Title: Methylosome subunit pICln (CLNS1A), Homo sapiens (entries 1 to 254 of 762)

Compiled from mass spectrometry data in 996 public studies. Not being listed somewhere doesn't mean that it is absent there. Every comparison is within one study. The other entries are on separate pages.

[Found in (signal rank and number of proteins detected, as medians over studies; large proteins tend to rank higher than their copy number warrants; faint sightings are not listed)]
NIH:OVCAR-3 cells | rank 130 of 4900 (1 study)
HEK293A cells | rank 160 of 4400 (1 study)
aortic smooth muscle cells | rank 250 of 5300 (1 study)
A2780 cells | rank 440 of 7300 (3 studies, 260 to 790)
telencephalic organoids | rank 410 of 5900 (1 study)
HL-60 cells | rank 380 of 4600 (6 studies, 84 to 1200)
EGI-1 cells | rank 440 of 5800 (1 study)
LUHMES cells | rank 420 of 4700 (2 studies, 360 to 470)
SW1463 cells | rank 580 of 8600 (1 study)
VL-17A cells | rank 520 of 6100 (1 study)
HEK293 Flp-In cells | rank 640 of 8400 (1 study)
QBI-293 cells | rank 600 of 7000 (1 study)
Flp-In 293 cells | rank 650 of 7700 (1 study)
PSN1 cells | rank 710 of 8900 (1 study)
OVCAR-3 cells | rank 690 of 7300 (3 studies, 230 to 1300)
jejunal enteroids | rank 660 of 6700 (1 study)
K562 cells | rank 680 of 5900 (23 studies, middle half 420 to 1300)
HEL cells | rank 660 of 5500 (1 study)
iPSC-derived astrocytes | rank 740 of 6900 (2 studies, 530 to 950)
1321N1 cells | rank 920 of 11000 (1 study)
Mast97 cells | rank 860 of 8700 (1 study)
SK-N-BE(2)-C cells | rank 640 of 4700 (1 study)
A375R cells | rank 720 of 5600 (1 study)
EA.hy926 cells | rank 860 of 7900 (2 studies, 800 to 910)
D283 Med cells | rank 960 of 9600 (1 study)
naive pluripotent stem cells | rank 650 of 4300 (1 study)
OPM-2 cells | rank 890 of 8100 (1 study)
LP-1 cells | rank 900 of 8100 (1 study)
HMy2.C1R cells | rank 880 of 7700 (1 study)
NBL-S cells | rank 630 of 3900 (1 study)
H441 cells | rank 910 of 7700 (2 studies, 740 to 1100)
MAST109 cells | rank 970 of 8700 (1 study)
HCT-15 cells | rank 810 of 5900 (2 studies, 320 to 1300)
MV4-11 cells | rank 840 of 6300 (6 studies, 340 to 1500)
MEG-01 cells | rank 910 of 7300 (2 studies, 430 to 1400)
NCI-H292 cells | rank 830 of 6000 (1 study)
MFM223 and MDA-MB-231 cells | rank 900 of 6900 (1 study)
JSQ-3 cells | rank 620 of 3300 (1 study)
SNU-387 cells | rank 880 of 6300 (2 studies, 840 to 920)
OVCAR-8 cells | rank 860 of 6000 (3 studies, 680 to 2800)
RPMI-8226 cells | rank 780 of 4900 (3 studies, 780 to 1500)
KG-1a cells | rank 900 of 6000 (1 study)
H1299 cells | rank 1000 of 7300 (3 studies, 540 to 2200)
Flp-In T-REx 293 cells | rank 1100 of 8300 (1 study)
mammary xenograft tumor (Homo sapiens with Mus musculus) | rank 1100 of 8100 (1 study)
medulloblastoma tumor | rank 1100 of 8300 (1 study)
double-positive cells | rank 920 of 5800 (1 study)
HEK293 cells | rank 960 of 6000 (47 studies, middle half 630 to 1400)
Merkel cell carcinoma xenograft tumor (Homo sapiens with Mus musculus) | rank 1300 of 11000 (1 study)
prostate cancer cells | rank 970 of 5800 (2 studies, 740 to 1200)
MOLM-13 cells | rank 890 of 4800 (4 studies, 150 to 1700)
KM12 cells | rank 1100 of 6700 (1 study)
Huh7 cells | rank 1100 of 7200 (9 studies, middle half 1000 to 2200)
HCCLM3 cells | rank 990 of 5800 (1 study)
SK-BR-3 cells | rank 870 of 4500 (2 studies, 340 to 1400)
HAP1 cells | rank 1100 of 7000 (12 studies, middle half 880 to 2000)
Huh7 xenograft tumor (Homo sapiens with Mus musculus) | rank 870 of 4400 (1 study)
Kasumi-1 cells | rank 880 of 4500 (3 studies, 800 to 1300)
iPSC-derived dopaminergic neurons | rank 1200 of 8800 (1 study)
KCNR cells | rank 1200 of 8700 (1 study)
CD8+ T cells | rank 710 of 2900 (1 study)
HEK293T cells | rank 950 of 5300 (46 studies, middle half 590 to 1400)
IMR-32 cells | rank 740 of 3200 (1 study)
NT2-D1 cells | rank 920 of 4800 (1 study)
iPSC-derived midbrain progenitor cells | rank 1100 of 6700 (1 study)
EBC-1 cells | rank 940 of 5000 (2 studies, 660 to 1200)
22Rv1 cells | rank 960 of 5100 (8 studies, middle half 730 to 2400)
Jurkat cells | rank 1100 of 6300 (16 studies, middle half 590 to 1500)
diffuse intrinsic pontine glioma cells | rank 700 of 2600 (1 study)
medulloblastoma | rank 1200 of 7700 (2 studies, 1100 to 1400)
neural progenitor cells | rank 1000 of 5700 (5 studies, 600 to 1500)
iPSC-derived cardiomyocyte differentiation culture | rank 920 of 4400 (1 study)
LOUCY cells | rank 840 of 3600 (1 study)
neural stem cells | rank 1300 of 8400 (2 studies, 1100 to 1500)
OCI-AML2 cells | rank 1000 of 5200 (2 studies)
motor cortex | rank 780 of 3000 (1 study)
Huh7 cells (Homo sapiens with Zika virus) | rank 600 of 1800 (1 study)
leukemic stem/progenitor cells | rank 1300 of 7800 (1 study)
epithelial cells | rank 760 of 2900 (1 study)
PLB-985 cells | rank 1100 of 5900 (1 study)
ALL-SIL cells | rank 820 of 3300 (1 study)
JJN-3 cells | rank 1300 of 8400 (1 study)
NLF cells | rank 860 of 3600 (1 study)
BE(2)-C cells | rank 1100 of 5400 (2 studies, 900 to 1200)
HPB-ALL cells | rank 820 of 3200 (1 study)
PEER cells | rank 850 of 3400 (1 study)
Patu-T cells | rank 760 of 2800 (1 study)
Huh7 cells (Homo sapiens with Poliovirus) | rank 620 of 1800 (1 study)
Expi293F cells | rank 860 of 3400 (1 study)
SET-2 cells | rank 1100 of 5900 (1 study)
KBM-7 cells | rank 1300 of 7500 (1 study)
AMO-1 cells | rank 1100 of 5300 (1 study)
cultured breast cell line | rank 1300 of 6900 (1 study)
MDA-MB-415 cells | rank 950 of 4000 (1 study)
lung endothelial cells | rank 1400 of 8500 (1 study)
KG-1 cells | rank 1200 of 6000 (1 study)
DU145 cells | rank 1200 of 6200 (2 studies, 1000 to 1400)
glioblastoma cells | rank 1200 of 6400 (5 studies, 1100 to 3700)
kidney endothelial cells | rank 1400 of 8500 (1 study)
aortic endothelial cells | rank 1400 of 8600 (1 study)
choroid plexus organoids | rank 1200 of 6300 (1 study)
JeKo-1 cells | rank 1100 of 5500 (1 study)
SUP-T1 cells | rank 800 of 2700 (2 studies, 700 to 900)
T-ALL cells | rank 1300 of 7500 (1 study)
Hs 578T cells | rank 1100 of 5500 (1 study)
brain endothelial cells | rank 1400 of 8500 (1 study)
CCRF-CEM cells | rank 940 of 3600 (1 study)
neurons | rank 1200 of 5800 (1 study)
mobilized peripheral blood CD34+ cells | rank 1400 of 8300 (1 study)
LS1034 cells | rank 1400 of 7900 (1 study)
pancreatic cancer cells | rank 1300 of 7000 (2 studies, 230 to 2400)
UT-7 cells | rank 1200 of 5900 (1 study)
OVSAHO cells | rank 1100 of 5000 (1 study)
SH-SY5Y cells | rank 1400 of 7300 (14 studies, middle half 1100 to 2000)
hTERT RPE-1 cells | rank 1400 of 7100 (3 studies, 1100 to 2300)
HEL92.1.7 cells | rank 1200 of 5800 (1 study)
blood | rank 940 of 3400 (1 study)
red blood cells | rank 430 of 690 (2 studies, 310 to 540)
Huh-7 Lunet cells | rank 840 of 2700 (1 study)
Huh1 cells | rank 1300 of 5900 (2 studies, 970 to 1500)
cholangiocytes | rank 1400 of 7500 (1 study)
HT-1080 cells | rank 1200 of 5000 (5 studies, 750 to 2000)
OCI-AML5 cells | rank 1300 of 5900 (1 study)
HMEC-1 cells | rank 950 of 3300 (1 study)
ME-1 cells | rank 1200 of 5800 (1 study)
HD-MB03 cells | rank 1100 of 4300 (2 studies, 1000 to 1200)
colon organoids | rank 1400 of 7500 (1 study)
WM-266-4 cells | rank 830 of 2500 (1 study)
SKM-1 cells | rank 1300 of 6000 (1 study)
BEAS-2B cells | rank 1200 of 5100 (2 studies, 990 to 1400)
EOL-1 cells | rank 1300 of 5900 (1 study)
SW620 cells | rank 1400 of 6500 (5 studies, 960 to 1900)
P12-ICHIKAWA cells | rank 980 of 3300 (1 study)
SIG-M5 cells | rank 1300 of 5800 (1 study)
ES-2 cells | rank 1200 of 4800 (1 study)
KURAMOCHI cells | rank 1200 of 5100 (1 study)
OCI-AML3 cells | rank 1100 of 4300 (3 studies, 1100 to 1500)
HGEK-16 gingival keratinocytes (Homo sapiens with Aggregatibacter aphrophilus with Aggregatibacter actinomycetemcomitans) | rank 1000 of 3300 (1 study)
KARPAS-45 cells | rank 1000 of 3400 (1 study)
BT40 cells | rank 1200 of 4600 (1 study)
LNCaP cells | rank 1400 of 6000 (5 studies, 1100 to 2200)
HK-2 cells | rank 1200 of 4600 (2 studies, 1100 to 1300)
HSB-2 cells | rank 1000 of 3300 (1 study)
A375 cells | rank 1400 of 5900 (14 studies, middle half 920 to 1800)
MCF-7 cells | rank 1200 of 4600 (28 studies, middle half 1000 to 2200)
jejunal mucosa | rank 1400 of 6400 (1 study)
HaCaT cells | rank 1400 of 6600 (5 studies, 340 to 4000)
HGEK-16 gingival keratinocytes (Homo sapiens with Aggregatibacter actinomycetemcomitans) | rank 1000 of 3300 (1 study)
PC-3 cells | rank 1500 of 6600 (8 studies, middle half 1200 to 1900)
SK-OV-3 cells | rank 1200 of 4400 (4 studies, 560 to 2100)
NCI-H660 cells | rank 1700 of 9500 (1 study)
MelJuSo cells | rank 1300 of 5000 (2 studies, 750 to 1800)
HCC1937 cells | rank 1100 of 4100 (1 study)
tonsil | rank 1300 of 5000 (1 study)
lymphoma cell lines | rank 1700 of 9100 (1 study)
WPMY-1 cells | rank 1000 of 3100 (1 study)
LGG275 astrocytoma cells | rank 1300 of 5300 (1 study)
C1R cells | rank 860 of 2200 (1 study)
MOLT-16 cells | rank 1100 of 3400 (1 study)
HGEK-16 gingival keratinocytes (Homo sapiens with Aggregatibacter aphrophilus) | rank 1100 of 3300 (1 study)
SCaBER cells | rank 1300 of 5400 (1 study)
brain organoids (Homo sapiens with Oropouche virus) | rank 1300 of 5200 (1 study)
MM.1S cells | rank 1400 of 5600 (8 studies, middle half 1100 to 1600)
A1847 cells | rank 1200 of 4400 (1 study)
lung adenocarcinoma cells | rank 1600 of 7100 (2 studies, 1500 to 1700)
HMC3 cells | rank 1700 of 8100 (2 studies, 1500 to 1800)
infected red blood cells (Plasmodium falciparum with Homo sapiens) | rank 810 of 1900 (1 study)
H9 embryonic stem cells | rank 1300 of 4600 (1 study)
SW480 cells | rank 1500 of 6500 (9 studies, middle half 1100 to 1900)
cardiac endothelial cells | rank 1700 of 8400 (1 study)
HGEK-16 gingival keratinocytes | rank 1100 of 3100 (1 study)
NT2 cells | rank 1500 of 6100 (2 studies, 1400 to 1600)
articular chondrocytes | rank 1600 of 7200 (1 study)
SK-N-BE(2) cells | rank 1500 of 6600 (2 studies, 500 to 2600)
TEX cells | rank 1600 of 6800 (1 study)
skin organoid epidermis | rank 1600 of 7100 (1 study)
Huh7 cells (Homo sapiens with Dengue virus) | rank 840 of 1800 (1 study)
LX-2 cells | rank 1700 of 7300 (2 studies, 1200 to 2100)
ACH-3P cells | rank 1000 of 2600 (1 study)
colon cancer cells | rank 1500 of 6100 (1 study)
1BR3-hTERT cells | rank 1700 of 7400 (1 study)
colorectal adenoma | rank 1400 of 5200 (2 studies, 660 to 2200)
cardiac organoids | rank 1400 of 5200 (2 studies, 440 to 2400)
Panc-1 cells | rank 1600 of 6200 (6 studies, 820 to 3500)
PL-21 cells | rank 1500 of 5700 (1 study)
teratoma | rank 1200 of 3400 (1 study)
bone marrow | rank 1200 of 3800 (2 studies, 1200 to 1300)
PANC-1 and stellate cell co-culture | rank 940 of 2200 (1 study)
kidney organoids | rank 1200 of 3500 (1 study)
SK-N-SH cells (Homo sapiens with Severe acute respiratory syndrome coronavirus 2) | rank 1400 of 4600 (1 study)
breast tumor | rank 1400 of 4900 (3 studies, 1300 to 3300)
BT-474 cells | rank 1600 of 6100 (3 studies, 1500 to 2200)
MO3.13 cells | rank 880 of 1800 (4 studies, 450 to 1400)
IGROV1 cells | rank 1500 of 5200 (1 study)
OV81.2 cells | rank 1700 of 7200 (1 study)
coronary artery endothelial cells | rank 1400 of 4800 (2 studies, 800 to 2000)
A431 cells | rank 1400 of 4400 (3 studies, 1200 to 5400)
pluripotent stem cells | rank 1500 of 5600 (1 study)
B-ALL cells | rank 880 of 1800 (1 study)
JHOC-5 cells | rank 1700 of 6900 (2 studies, 1300 to 2200)
HUVEC-CS cells | rank 1600 of 5900 (1 study)
MCF10A cells | rank 1600 of 5600 (7 studies, 1200 to 2800)
MM6 cells | rank 1600 of 5900 (1 study)
fibroblasts | rank 1400 of 4700 (3 studies, 1100 to 4100)
HUVEC | rank 1900 of 8500 (3 studies, 1600 to 2600)
A549-ACE2 cells (Homo sapiens with Severe acute respiratory syndrome coronavirus 2) | rank 1600 of 5400 (2 studies, 810 to 2300)
SU-DIPGXIII cells | rank 1100 of 2600 (1 study)
melanoma | rank 1800 of 7300 (3 studies, 470 to 4200)
AML cells | rank 1600 of 5800 (4 studies, 740 to 2600)
CHLA-266 cells | rank 1100 of 2700 (1 study)
U251 cells | rank 1700 of 6600 (2 studies, 890 to 2600)
MKN cells | rank 1000 of 2200 (1 study)
Mono-Mac-6 cells | rank 1700 of 6000 (1 study)
T24 cells | rank 1600 of 5700 (3 studies, 65 to 2600)
NCH82 cells | rank 1100 of 2600 (1 study)
NB1 cells | rank 2000 of 8300 (2 studies, 1100 to 2800)
Caki-1 cells | rank 1100 of 2800 (2 studies, 930 to 1400)
tear fluid | rank 1100 of 2700 (2 studies, 1100 to 1200)
blood outgrowth endothelial cells | rank 2000 of 8300 (1 study)
bone marrow mesenchymal progenitor cells | rank 1300 of 3500 (1 study)
liver endothelial cells | rank 2000 of 8400 (1 study)
ERα-CALUX cells | rank 1500 of 4700 (1 study)
Caco-2 cells | rank 1500 of 4900 (6 studies, 460 to 2500)
SQ20B cells | rank 1300 of 3200 (1 study)
BJ-5ta cells | rank 1800 of 6400 (1 study)
iPSC-derived astrocytes (Homo sapiens with JC polyomavirus) | rank 1900 of 7600 (1 study)
DLD-1 cells | rank 1500 of 4600 (7 studies, 1100 to 3500)
endothelial colony forming cells | rank 2000 of 8300 (1 study)
tumor pericytes | rank 1700 of 5600 (1 study)
RS4;11 cells | rank 1700 of 5800 (1 study)
T-REx-293 cells | rank 1900 of 7100 (2 studies, 1200 to 2600)
RKO cells | rank 1700 of 5600 (8 studies, middle half 1500 to 2300)
frontal lobe | rank 1200 of 3000 (1 study)
CaOV3 cells | rank 1600 of 5000 (1 study)
trophoblast stem cells | rank 1600 of 5200 (2 studies, 1600 to 1700)
Ramos cells | rank 1500 of 4500 (5 studies, 750 to 2400)
SUM159PT cells | rank 1700 of 5600 (5 studies, 900 to 3600)
ChiPS4 cells | rank 1400 of 3900 (1 study)
neural stem cell spheroids | rank 1200 of 2600 (1 study)
NB4 cells | rank 1600 of 4900 (2 studies, 1300 to 1900)
colorectal tumor | rank 2100 of 8000 (2 studies, 1400 to 2800)
iPSC-derived neuronal cells | rank 2000 of 7600 (1 study)
stem cell-derived islets | rank 1600 of 4700 (1 study)
keratinocytes | rank 1500 of 4200 (4 studies, 940 to 2100)
cerebral organoids | rank 1800 of 5700 (8 studies, middle half 1200 to 2500)
Caco-2 cells (Homo sapiens with Severe acute respiratory syndrome coronavirus 2) | rank 1700 of 5100 (4 studies, 1100 to 2700)
NCI-H23 cells | rank 1700 of 5400 (2 studies, 1200 to 2200)
OE19 cells | rank 1300 of 3200 (1 study)
pluripotent stem cell-derived neurons | rank 1500 of 4100 (1 study)
SCC13 cells | rank 1600 of 4400 (1 study)
skin fibroblasts | rank 1700 of 5100 (4 studies, 880 to 2500)
BeWo b30 cells | rank 1500 of 4000 (1 study)
Calu-3 cells (Homo sapiens with Severe acute respiratory syndrome coronavirus 2) | rank 2000 of 7400 (4 studies, 1400 to 4400)
kidney | rank 1900 of 6400 (1 study)